# ENSG00000282150 (Ig-like domain-containing protein) in Homo sapiens

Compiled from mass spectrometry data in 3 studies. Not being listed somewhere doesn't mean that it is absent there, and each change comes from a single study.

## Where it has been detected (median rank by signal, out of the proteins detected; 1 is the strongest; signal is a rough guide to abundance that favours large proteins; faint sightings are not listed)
* olfactory mucosa	rank 200 of 3300 (1 study)
* gingival crevicular fluid	rank 250 of 880 (1 study)
* subcutaneous adipose tissue	rank 1200 of 3900 (1 study)
* cerebellum	rank 2100 of 3700 (1 study)